**Danio rerio plod3 – procollagen-lysine 5-dioxygenase**

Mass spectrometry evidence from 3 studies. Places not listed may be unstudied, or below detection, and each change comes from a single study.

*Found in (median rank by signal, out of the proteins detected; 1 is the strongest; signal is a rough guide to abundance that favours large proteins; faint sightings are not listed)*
* PAC2 cells; #1100 of 6400 (1 study)
* larval trunk; #2200 of 5700 (1 study)
* sperm; #2100 of 4700 (1 study)

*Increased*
* day 28 (late stationary phase) vs day 4 (early exponential phase) [zebrafish PAC2 embryonic cell line cultured cells]: 1.7x (n=3)